Title: Proteins in the heat-stable fraction of rhesus macaque prefrontal cortex (1 to 410 of 1230)

Dorsolateral prefrontal cortex from rhesus macaques of different ages was lysed, boiled and centrifuged. Heating precipitates most folded proteins, while intrinsically disordered proteins such as tau stay in solution. This enriches tau without antibodies. The soluble fraction was digested with trypsin and analysed as a total lysate without phosphopeptide enrichment, pooling young and aged animals and two reducing agents (TCEP and DTT).

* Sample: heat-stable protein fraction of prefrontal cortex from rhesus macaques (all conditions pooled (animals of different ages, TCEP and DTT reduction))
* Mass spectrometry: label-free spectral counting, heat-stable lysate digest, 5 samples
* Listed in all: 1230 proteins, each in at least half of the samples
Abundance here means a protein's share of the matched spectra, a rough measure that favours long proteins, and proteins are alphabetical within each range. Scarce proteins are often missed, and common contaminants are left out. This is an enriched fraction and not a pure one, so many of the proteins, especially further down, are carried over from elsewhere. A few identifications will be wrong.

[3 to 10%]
Symbol	Accession	Description
EGK_04746	G7N8T0	Microtubule-associated protein

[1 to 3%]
Gene	Protein id	Protein
AHNAK	A0A5F7ZZ82	AHNAK nucleoprotein
ANK2	F7H4E8	Ankyrin 2
ATP5IF1	F6ZXX7	ATPase inhibitor, mitochondrial
BSN	F7G7A7	Bassoon presynaptic cytomatrix protein
EGK_00403	G7MHQ3	Stathmin
EGK_08845	G7NJ62	Microtubule-associated protein
EGK_11312	G7MKD0	Neuromodulin
EGK_17426	G7MX09	Microtubule associated protein 1A
MAP1B	F7F0Z0	Microtubule associated protein 1B
NEFM	F6XT64	Neurofilament medium polypeptide
SNAP25	P60877	Synaptosomal-associated protein 25

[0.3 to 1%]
Gene name	Accession	Protein
ACBD7	A0A5F8AC45	Acyl-CoA binding domain containing 7
ATP5PF	F7E138	ATP synthase peripheral stalk subunit F6, mitochondrial
BASP1	H9ERL9	Brain abundant membrane attached signal protein 1
C1H1orf146	A0A5F8A6B3	BTB/POZ domain-containing protein 8
CFL1	A0A1D5RAM4	Cofilin 1
CKB	A0A5F8ARU4	Creatine kinase B-type
CLTB	H9FPR6	Clathrin light chain
COX5A	Q53CF8	Cytochrome c oxidase subunit 5A, mitochondrial
CPLX1	H9FP10	Complexin-1
CTTN	A0A1D5RDP4	Src substrate cortactin
DBI	A0A1D5QGH2	Acyl-CoA-binding protein
DBN1	F6WFH5	Drebrin
DBNL	A0A1D5QI72	Drebrin-like protein
DMTN	I0FPW9	Dematin
EGK_04654	G7N8K5	10 kDa heat shock protein, mitochondrial
EGK_05768	G7NB43	Myc box-dependent-interacting protein 1
EGK_06072	A0A8J8XQF6	Stress-induced-phosphoprotein 1
EGK_09789	A0A8J8YSG1	Myelin basic protein
EGK_15252	G7MQ44	A kinase-anchoring proteins AKAP-5 and AKAP-12 calmodulin (CaM)-binding domain-containing protein
EIF4B	I0FPS4	Eukaryotic translation initiation factor 4B
EPB41L3	A0A5F7ZP96	Erythrocyte membrane protein band 4.1 like 3
GFAP	A0A1D5QDR4	Glial fibrillary acidic protein
GLNC1	A0A1K0FU77	Globin C1
GPRIN1	H9FPJ5	G protein-regulated inducer of neurite outgrowth 1
HINT1	F6R248	Histidine triad nucleotide-binding protein 1
HMGB1	F6Y7C3	High mobility group protein B1
KHSRP	F7G3Z1	Far upstream element-binding protein 2
LASP1	F7CPT5	LIM and SH3 domain protein 1
LOC696692	F7E6X9	Transcription elongation factor A protein-like 3
LOC707227	A0A5F8A157	Cytochrome c oxidase subunit 5B, mitochondrial
MAP4	F7BEU8	Microtubule-associated protein
MAP6	A0A5F8AFI8	Microtubule associated protein 6
MAPT	P57786	Microtubule-associated protein tau
NCL	H9H3Z4	Nucleolin
NEFH	A0A5F7ZGF5	Neurofilament heavy polypeptide
PACSIN1	G7MRS0	Protein kinase C and casein kinase substrate in neurons protein 1
PALM	A0A1D5Q535	Paralemmin-1
PCLO	F7HKA9	Protein piccolo
PEBP1	A0A1D5QFC1	Phosphatidylethanolamine-binding protein 1
PIN1	I2CYP4	Peptidyl-prolyl cis-trans isomerase
PLEC	F7ABN9	Plectin
PPIA	P62940	Peptidyl-prolyl cis-trans isomerase A
RTN4	F6UZQ6	Reticulon
SNCA	P61143	Alpha-synuclein
SNCG	A0A5F7ZBE0	Gamma-synuclein
SOD1	Q8HXQ0	Superoxide dismutase [Cu-Zn]
SPTAN1	H9EN73	Spectrin alpha chain, non-erythrocytic 1
SPTBN1	I0FIZ4	Spectrin beta chain
SYN1	H9EU66	Synapsin-1
TAGLN3	A0A1D5Q132	Transgelin-3
TPI1	P15426	Triosephosphate isomerase
TPPP	F6YD17	Tubulin polymerization-promoting protein
UCHL1	A0A1D5RBB0	Ubiquitin carboxyl-terminal hydrolase
VGF	F6QHR1	VGF nerve growth factor inducible
VIM	G7N1N6	Vimentin

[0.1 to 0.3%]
Gene	Protein id	Protein
A0A1D5Q5I2	A0A1D5Q5I2	Ermin
A0A5F7ZD46	A0A5F7ZD46	ATP synthase F(0) complex subunit e, mitochondrial
A0A5F8APT4	A0A5F8APT4	Tropomyosin alpha-4 chain
ACYP2	A0A1D5RJS7	Acylphosphatase
ADD1	G7MFT4	Alpha-adducin
ADD2	F7CGX1	Adducin 2
AK1	A0A5F8A3Q5	Adenylate kinase 1
AKAP5	A0A1D5QW76	A-kinase anchoring protein 5
AMER2	F7HQM9	APC membrane recruitment protein 2
ANP32A	A0A5F8AEQ7	Acidic leucine-rich nuclear phosphoprotein 32 family member
ATP5PD	F6PTU2	ATP synthase peripheral stalk subunit d, mitochondrial
ATP6V1G2	Q5TM18	V-type proton ATPase subunit G 2
C10orf116	F7H4Y0	Adipose specific 2
CALD1	F7H4L5	Caldesmon 1
CALR	H9EUM6	Calreticulin
CALU	F6ZZ73	Calumenin
CAPRIN1	H9ELV1	Caprin-1 isoform 1
CAST	F6WXA7	Calpastatin
CDC42EP4	F7F354	CDC42 effector protein 4
CDV3	F7HMA2	Protein CDV3 homolog isoform b
CETN2	F7HT47	Centrin-2
CHGB	A0A5F8A667	Secretogranin-1
CHMP4B	H9FPW6	Charged multivesicular body protein 4B
CLIP2	I2CUS1	CAP-Gly domain containing linker protein 2
CLTA	A0A1D5RAM5	Clathrin light chain
COL1A1	F7BJV7	Collagen alpha-1(I) chain preproprotein
COL1A2	H9Z2D1	Collagen alpha-2(I) chain
COX6B1	Q53CG4	Cytochrome c oxidase subunit 6B1
CRACDL	A0A1D5Q703	CRACD like
CRIP2	A0A1D5QHS1	Cysteine-rich protein 2
CSTB	F7DLR1	Cystatin-B
CYCS	P00002	Cytochrome c
DCTN2	F7HA17	Dynactin subunit 2
DPYSL2	A0A1D5Q0K5	Dihydropyrimidinase-related protein 2
EEF1B2	I0FGN5	Elongation factor 1-beta
EGK_00714	G7MGR1	Cytochrome b-c1 complex subunit 6
EGK_00864	G7MHJ1	Hyaluronan/mRNA-binding protein domain-containing protein
EGK_01352	G7MDT8	UBA domain-containing protein
EGK_01965	G7MFB9	BAT2 N-terminal domain-containing protein
EGK_02172	A0A8J8XTN6	Tumor protein D54
EGK_02280	G7N4H9	Brain enriched myelin associated protein 1
EGK_02999	A0A8J8YLY9	Parvalbumin
EGK_03075	G7N3X8	STI1 domain-containing protein
EGK_04303	G7N627	CAP-Gly domain-containing protein
EGK_05829	A0A8J8Y4J7	BM88 antigen
EGK_06080	G7NCQ8	Reticulon
EGK_06231	G7NDB3	182 kDa tankyrase-1-binding protein
EGK_07671	G7NFX4	28S ribosomal protein S36, mitochondrial
EGK_08179	A0A5K1U9D0	Myosin-10
EGK_08328	A0A8J8Y737	Fructose-bisphosphate aldolase
EGK_09287	G7NK23	TSC22 domain family protein 1
EGK_09658	A0A8J8YE30	ATP synthase subunit alpha
EGK_12667	G7NQJ4	Fructose-bisphosphate aldolase
EGK_12957	G7NQN4	Peptidase S1 domain-containing protein
EGK_13761	G7MLG5	Amphiphysin
EGK_14550	A0A8J8XDH1	Histone H1b
EGK_16476	A0A8J8XAH3	NADH dehydrogenase [ubiquinone] iron-sulfur protein 4, mitochondrial
EGK_18152	G7MXP0	peptidylprolyl isomerase
EGK_18478	G7MZ13	Chromogranin-A
EGK_19143	G7MZT3	Cytochrome b-c1 complex subunit 7
EGK_19198	A0A8J8Y6V7	Oxidation resistance protein 1
EGK_19505	G7N1Q1	SH3 domain-containing protein
EGK_19750	G7N278	Prosaposin
EIF4H	F7HNN2	Eukaryotic translation initiation factor 4H
ENO2	F6X1V9	phosphopyruvate hydratase
ENSA	A0A1D5QCV9	Alpha-endosulfine
EPB41L1	F6UAX5	Erythrocyte membrane protein band 4.1 like 1
EWSR1	F7FHZ4	RNA-binding protein EWS
FUBP1	A0A1D5RJK6	Far upstream element-binding protein 1
GAPDH	I2CWU4	Glyceraldehyde-3-phosphate dehydrogenase
GRIPAP1	F7CHA7	GRIP1 associated protein 1
HDGF	H9YWW7	Heparin binding growth factor
HNRNPD	F7AVH8	Heterogeneous nuclear ribonucleoprotein D0
HNRNPDL	H9ESS0	Heterogeneous nuclear ribonucleoprotein D-like
HSPA5	H9EN93	Endoplasmic reticulum chaperone BIP
HSPA9	H9FTU4	Stress-70 protein, mitochondrial
HSPD1	H9FTU5	60 kDa heat shock protein, mitochondrial
INA	F7DY27	Vimentin
KTN1	A0A1D5R536	Kinectin 1
L1CAM	A0A5F8A8K1	Neural cell adhesion molecule L1
LAMB2	I0FRM8	Laminin subunit beta-2
LAMC1	F6WVB2	Laminin subunit gamma-1
LMNA	F6W890	Prelamin-A/C
LOC699053	F7F2L7	Ferritin
LOC700087	G7NLE4	Cytochrome b-c1 complex subunit Rieske, mitochondrial
MAP7D2	F7B4Y3	MAP7 domain containing 2
MARCKS	A0A1D5Q102	Myristoylated alanine-rich C-kinase substrate
MECP2	I2CX16	Methyl-CpG-binding protein 2
MYH9	A0A1D5R5P8	Myosin-9
MYL6B	A0A1D5QK52	Myosin light chain 6B
NCAM1	A0A1D5R867	Neural cell adhesion molecule 1
NDUFA2	H9EV74	NADH dehydrogenase [ubiquinone] 1 alpha subcomplex subunit 2
NDUFS6	A0A5F7ZIW4	NADH:ubiquinone oxidoreductase subunit S6
NDUFV3	H9FUU3	NADH dehydrogenase [ubiquinone] flavoprotein 3, mitochondrial isoform a
NEFL	F7ED68	Neurofilament light polypeptide
NHERF1	F6TPX1	Na(+)/H(+) exchange regulatory cofactor NHE-RF1
NPM1	F7AWJ2	Nucleophosmin
NRCAM	F6V7H4	Neuronal cell adhesion molecule
NRGN	F6THG0	Neurogranin
NUCB1	F6ZVE3	Nucleobindin-1
NUCKS1	A0A5F7ZFR6	Nuclear casein kinase and cyclin dependent kinase substrate 1
PALM2AKAP2	F7C0F7	PALM2 and AKAP2 fusion
PARK7	H9FPH1	protein deglycase
PCP4	H9EPH8	Purkinje cell protein 4
PCSK1N	F7G8B6	Proprotein convertase subtilisin/kexin type 1 inhibitor
PDAP1	F7BKG0	PDGFA associated protein 1
PDCD5	F6S8R2	Programmed cell death protein 5
PFDN2	F6V169	Prefoldin subunit 2
PFDN6	I0FNG3	Prefoldin subunit 6
PFN1	F7H2A5	Profilin
PHPT1	H9ER03	14 kDa phosphohistidine phosphatase
PPP1R12A	H9Z978	Protein phosphatase 1 regulatory subunit
PPP1R1B	A0A5F8AVN2	Protein phosphatase 1 regulatory subunit 1B
PPP1R2	H9FWF8	Protein phosphatase inhibitor 2
PPP1R9B	F7G993	Protein phosphatase 1 regulatory subunit 9B
PRDX5	A0A1D5QKF7	Peroxiredoxin-5
PRKCSH	F7C6C6	Glucosidase 2 subunit beta
PSIP1	F6W6Z6	PC4 and SFRS1-interacting protein
PTGDS	F7EEW0	Prostaglandin-H2 D-isomerase
PTMA	F7GZS2	Prothymosin alpha
PTPRZ1	H9FXV3	Receptor-type tyrosine-protein phosphatase zeta
RAD23B	H9YX93	UV excision repair protein RAD23
RPLP2	F7BM66	Large ribosomal subunit protein P2
RTN1	I2CY00	Reticulon
SAFB2	H9G2A7	Scaffold attachment factor B2
SCG2	F6ZTY9	Secretogranin-2
SCG3	A0A5F8AR46	Secretogranin-3
SF1	H9EPF7	Splicing factor 1
SF3B2	G7NC70	Splicing factor 3B subunit 2
SH3BGRL	G7NS79	SH3 domain-binding glutamic acid-rich-like protein
SLC25A10	F7H0R4	Mitochondrial dicarboxylate carrier
SNAP91	A0A1D5QK49	Clathrin coat assembly protein AP180
SNCB	F7H5W4	Beta-synuclein
SOD2	Q8HXP2	Superoxide dismutase [Mn], mitochondrial
SPARCL1	F6R2E7	SPARC-like protein 1
TBCA	H9EXE9	Tubulin-specific chaperone A
TCEAL5	F6XD25	Transcription elongation factor A like 5
TCEAL6	F6V1R2	Transcription elongation factor A like 6
TFAM	F7FXP0	Transcription factor A, mitochondrial
TMOD2	A0A1D5QAZ4	Tropomodulin 2
TPD52	A0A5F7ZU92	Tumor protein D52
TPPP3	A0A5F8APG9	Tubulin polymerization-promoting protein family member 3
TRIM72	F7D056	RNA-binding protein FUS
TUBB4A	A0A1D5QPK0	Tubulin beta chain
TXN	P29451	Thioredoxin
UBQLN2	F6TBT9	Ubiquilin-2
VAMP2	Q9N0Y0	Vesicle-associated membrane protein 2
VCAN	A0A5F7ZS71	Versican core protein
WIPF2	G7NI88	WAS/WASL-interacting protein family member 2
WIPF3	A0A1D5RB54	WAS/WASL interacting protein family member 3
ZYX	H9ZDD0	Zyxin

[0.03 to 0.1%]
Gene	Protein id	Protein
A0A1D5Q4N1	A0A1D5Q4N1	Aly/REF export factor
AAK1	A0A1D5Q520	non-specific serine/threonine protein kinase
ABLIM1	F6YH20	Actin binding LIM protein 1
ABLIM2	A0A1D5Q133	Actin binding LIM protein family member 2
ACIN1	I0FQ35	Apoptotic chromatin condensation inducer in the nucleus
ACO2	A0A1D5RC78	Aconitate hydratase, mitochondrial
ACYP1	H9EWH1	Acylphosphatase
AHNAK2	A0A5F7ZVU6	AHNAK nucleoprotein 2
ALB	Q28522	Albumin
APLP1	I2CTB2	Amyloid beta precursor like protein 1
APOA1	F7FQM7	Apolipoprotein A-I
ASRGL1	F6SYY2	Isoaspartyl peptidase/L-asparaginase
ATOX1	H9Z3B8	Copper transport protein ATOX1
ATP1A1	A0A1D5QUS6	Sodium/potassium-transporting ATPase subunit alpha
ATP5F1B	F6SIE0	ATP synthase subunit beta
ATP6V1B2	F7GLJ4	Vacuolar proton pump subunit B
ATXN2L	A0A5F8AD48	Ataxin 2 like
BAG3	H9G257	BAG family molecular chaperone regulator 3
BCAN	A0A5F7ZET1	Brevican core protein
BOLA1	F7FGU2	BolA-like protein 1
BTF3L4	G7MH02	Transcription factor BTF3
C14H11orf58	F6W3H8	Small acidic protein
C1orf198	H9F4N1	Uncharacterized protein C1orf198 isoform 1
C1QBP	H9FZ32	Complement component 1 Q subcomponent-binding protein, mitochondrial
CAMK2B	F6PKZ8	calcium/calmodulin-dependent protein kinase
CAMKV	H9FZN0	CaM kinase-like vesicle-associated protein
CARHSP1	F7F6H6	Calcium-regulated heat-stable protein 1
CARMIL2	A0A1D5QSG7	Capping protein, Arp2/3 and myosin-I linker protein 2
CASKIN1	F6QHA2	Caskin-1
CBX1	A0A5F7ZEG7	Chromobox 1
CCDC124	A0A1D5QAG8	Coiled-coil domain containing 124
CCDC6	A0A1D5RKH8	Coiled-coil domain containing 6
CDKN1B	H9Z163	Cyclin-dependent kinase inhibitor 1B
CEP170	H9G2K0	Centrosomal protein of 170 kDa
CLU	A0A5F7ZJ02	Clusterin
CNN3	A0A1D5QZM8	Calponin
COX4I1	H9FQ06	Cytochrome c oxidase subunit 4
CRKL	F6VK11	Crk-like protein
CRTC1	F7H6Y1	CREB regulated transcription coactivator 1
DAG1	I0FPJ6	Dystroglycan 1
DNAJC8	F7HJB1	DnaJ homolog subfamily C member 8
DYNLRB1	F7B1L6	Dynein light chain roadblock
EFHD2	F6UUX9	EF-hand domain family member D2
EGK_00358	G7MHG4	Leucine zipper protein 1
EGK_00447	G7MHZ1	Syntaxin-12
EGK_00855	G7MHI3	SH3-containing GRB2-like protein 3-interacting protein 1
EGK_01942	G7MFA0	Sodium/potassium-transporting ATPase subunit beta
EGK_02123	A0A8J8YG66	Cytochrome c oxidase assembly factor 6 homolog
EGK_02578	G7N2R1	peptidylprolyl isomerase
EGK_02589	G7N2S2	Ig-like domain-containing protein
EGK_03287	G7N5T6	Parathymosin
EGK_05888	G7NBN5	SH3 and multiple ankyrin repeat domains 2
EGK_06383	G7NDN5	Reticulocalbin-3
EGK_07394	G7NG41	Alpha-1-acid glycoprotein
EGK_07567	G7NFD3	Tropomyosin 2
EGK_08418	G7NH25	RNA-binding protein 56
EGK_08971	G7NGP0	Jupiter microtubule associated homolog 1
EGK_09078	G7NH84	BAR/IMD domain-containing adapter protein 2
EGK_09100	G7NHA3	Protein FAM195B
EGK_10274	G7NMP3	Epidermal growth factor receptor substrate 15-like 1
EGK_11633	G7MIM0	Zinc finger piccolo-type domain-containing protein
EGK_12521	G7NPP3	Myocardin-related transcription factor B
EGK_12602	G7NQ15	Acyl carrier protein
EGK_13297	G7MN18	Synaptojanin-1
EGK_13740	G7MLE6	Drebrin-like protein
EGK_16176	G7MS63	Fibrinogen alpha chain
EGK_16293	G7MSF1	Sorbin and SH3 domain-containing protein 2
EGK_16706	G7MVG5	Glutaredoxin-1
EGK_16962	G7MVC1	Cadherin domain-containing protein
EGK_17229	G7MUJ0	Calnexin
EGK_18602	G7MWJ0	FHA domain-containing protein
EGK_19149	G7MZT8	Lysine-rich CEACAM1 co-isolated protein
EGK_19834	G7N2F0	Ankyrin-3
EGK_19921	G7N2L9	Sorbin and SH3 domain containing 1
EGK_19964	G7N0W0	Aspartate aminotransferase, cytoplasmic
EGK_20377	G7NST1	Mitochondrial intermembrane space import and assembly protein 40
EGK_20772	G7NSV0	Transcription elongation factor A protein-like 3
EGK_21124	G7NSY7	Prefoldin subunit 3
EPB41L2	F7BWK5	Erythrocyte membrane protein band 4.1 like 2
EPN1	A0A1D5RGX9	Epsin 1
ERC2	A0A5F7ZCQ1	ELKS/RAB6-interacting/CAST family member 2
FABP5	F6YIY5	Fatty acid binding protein 5
FAM136A	H9G0Y4	Protein FAM136A
FAM21A	I0FRL2	WASH complex subunit FAM21A
FKBP1A	A0A5F8A664	peptidylprolyl isomerase
FKBP3	F7G0S7	peptidylprolyl isomerase
G8F158	G8F158	Coiled-coil-helix-coiled-coil-helix domain-containing protein 2
GAP43	H9EVC8	Neuromodulin
GJA1	F7C314	Gap junction protein
GLO1	A0A5F7ZC22	Lactoylglutathione lyase
GLUL	F7CAM5	Glutamine synthetase
GMFB	F7FI83	Glia maturation factor
GNAO1	F7GQC5	Guanine nucleotide-binding protein G(o) subunit alpha
H2AX	A0A1D5Q5B3	Histone H2A
H9FQV5	H9FQV5	Dystrobrevin
HDGFL3	F7EE47	HDGF like 3
HINT2	F7GRL0	Histidine triad nucleotide binding protein 2
HNRNPAB	H9YVR7	Heterogeneous nuclear ribonucleoprotein A/B
HOMER1	F7HNK9	Homer protein homolog 1
HSPB1	F6XTF7	Heat shock protein beta-1
HSPH1	F6S529	Heat shock protein 105 kDa
IGLC2A	A0AA48P9F7	IGLC2*02
ISCA2	H9EW17	Iron-sulfur cluster assembly 2 homolog, mitochondrial
KIAA1191	A0A1D5QAK4	Putative monooxygenase p33MONOX
LGALS1	B6CBS7	Galectin
LMNB2	A0A5F8A330	Lamin-B2
LOC114676367	F7H2I7	Coiled-coil domain-containing protein 72
LOC694593	F7HMT2	phosphopyruvate hydratase
LRPAP1	A0A5F7ZYE4	Alpha-2-macroglobulin receptor-associated protein
LRRFIP1	A0A5F8A9S6	LRR binding FLII interacting protein 1
LSAMP	F7FED6	Limbic system associated membrane protein
LYSMD1	F7AZF7	LysM and putative peptidoglycan-binding domain-containing protein 1
LZTS3	F6QR40	Leucine zipper tumor suppressor family member 3
MDH2	G7MNY8	Malate dehydrogenase
MIF	Q6DN04	Macrophage migration inhibitory factor
MLIP	F7EI76	Muscular LMNA interacting protein
MRRF	F6S9C1	Ribosome-recycling factor, mitochondrial
MT3	F7C8V1	Metallothionein
MTPN	F7H568	Myotrophin
NACA	A0A1D5QEZ4	Nascent polypeptide associated complex subunit alpha
NAP1L5	H9FSW9	Nucleosome assembly protein 1-like 5
NAPG	H9G1B2	Gamma-soluble NSF attachment protein
NCAN	A0A5F7ZUP0	Neurocan core protein
NDEL1	A0A5F8A9T7	Nuclear distribution protein nudE-like 1
NEGR1	F7HQB1	Neuronal growth regulator 1
NENF	H9FTL8	Neudesin
NOL3	H9G1H5	Nucleolar protein 3
NOLC1	H9G1U0	Nucleolar and coiled-body phosphoprotein 1
NOVA1	H9FUY0	NOVA alternative splicing regulator 1
NPTN	I2CYK1	Neuroplastin
NPTXR	H9FS44	Neuronal pentraxin receptor
NSFL1C	F6XMH7	NSFL1 cofactor p47
OMG	F7GZA4	Oligodendrocyte-myelin glycoprotein
OPTN	Q861Q8	Optineurin
PCMT1	F7GFV8	Protein-L-isoaspartate O-methyltransferase
PCNP	F6R4G2	PEST proteolytic signal-containing nuclear protein
PDIA3	F6W4X0	Protein disulfide-isomerase
PFDN1	A0A5F7ZYT3	Prefoldin subunit 1
PFDN4	A0A1D5RGY0	Prefoldin subunit 4
PFDN5	F7HTC8	Prefoldin subunit 5
PGK1	I0FSL5	Phosphoglycerate kinase
PLIN3	A0A5F7ZAS1	Perilipin
PNPO	F7EHD9	Pyridoxine-5'-phosphate oxidase
PPIF	A0A5F7ZCB0	Peptidyl-prolyl cis-trans isomerase F, mitochondrial
PPP1R11	Q5TM51	E3 ubiquitin-protein ligase PPP1R11
PPP1R1A	A0A5F8ALA1	Protein phosphatase 1 regulatory subunit 1A
PPP1R9A	F7H7K4	Neurabin-1
PRDX1	G7MGP8	Peroxiredoxin-1
PRR36	F7AVI8	Proline rich 36
PRRC2A	Q5TM26	Protein PRRC2A
PRRT2	I2CTK7	Proline-rich transmembrane protein 2
PSMD9	G7N617	26S proteasome non-ATPase regulatory subunit 9
PSPC1	F6XYS7	Paraspeckle component 1
PYM1	A0A5F8AI83	PYM homolog 1, exon junction complex associated factor
RANBP1	A0A1D5RHC9	Ran-specific GTPase-activating protein
RPS21	F7AM94	40S ribosomal protein S21
RRBP1	F6TEB4	Ribosome-binding protein 1
SARNP	H9EQN2	SAP domain-containing ribonucleoprotein
SCP2	G7MH13	Sterol carrier protein 2
SET	F6WIQ0	SET nuclear proto-onco
SFPQ	F6SSM0	Splicing factor proline and glutamine rich
SH3BGRL3	H9EP83	SH3 domain-binding glutamic acid-rich-like protein
SH3GL1	A0A1D5QFT4	Endophilin-A2
SH3KBP1	F7B4U6	SH3 domain-containing kinase-binding protein 1
SHANK3	F7G443	SH3 and multiple ankyrin repeat domains protein 3
SLC1A2	F6QBZ7	Amino acid transporter
SLC9A3R2	I0FWG8	Na(+)/H(+) exchange regulatory cofactor NHE-RF
SNAP23	F7ANI8	Synaptosomal-associated protein
SNX12	A0A5F8A1A8	Sorting nexin 12
SPECC1	F6YFS0	Sperm antigen with calponin homology and coiled-coil domains 1
SRI	F7GSM8	Sorcin
SRRM2	A0A1D5RIX1	Serine/arginine repetitive matrix 2
SRSF3	F7BSI5	Serine/arginine-rich splicing factor 3
STAM	G7N1N9	Signal transducing adapter molecule 1
SYN2	F6TA37	Synapsin-2
SYNRG	A0A1D5RGZ9	Synergin gamma
TCEA1	H9FZ09	Transcription elongation factor
TERF2IP	H9FW07	Telomeric repeat-binding factor 2-interacting protein 1
TP53BP1	H9EW55	TP53-binding protein 1
TPM3	F7GS35	Tropomyosin 3
TPR	A0A5F7ZP61	Nucleoprotein TPR
TPT1	A0A1D5R125	Translationally-controlled tumor protein
TTC1	A0A1D5QJN7	Tetratricopeptide repeat protein 1
TUFM	F7ELD6	Elongation factor Tu
UBE2L3	A0A1D5QQB8	E2 ubiquitin-conjugating enzyme
UBQLN1	G7NGE8	Ubiquilin 1
UBXN1	H9Z9J6	UBX domain-containing protein 1
VAPB	F7ATW4	VAMP associated protein B and C
VDAC2	A0A5F8AEC9	Non-selective voltage-gated ion channel VDAC2
YWHAB	A0A5F7ZPF0	Tyrosine 3-monooxygenase/tryptophan 5-monooxygenase activation protein beta
YWHAZ	F7HBD4	14-3-3 protein zeta/delta
ZC2HC1A	F7G6Q9	Zinc finger C2HC domain-containing protein 1A

The top of the list is dominated by flexible, largely disordered neuronal proteins: microtubule-associated proteins including MAP1A, MAP1B and MAP6, neuromodulin, stathmin, BASP1, alpha- and gamma-synuclein, and presynaptic proteins such as SNAP25, bassoon and complexin-1. This fits what survives boiling. Tau itself ranks below several other microtubule-associated proteins. Values are each protein's share of the spectral counts, not absolute amounts.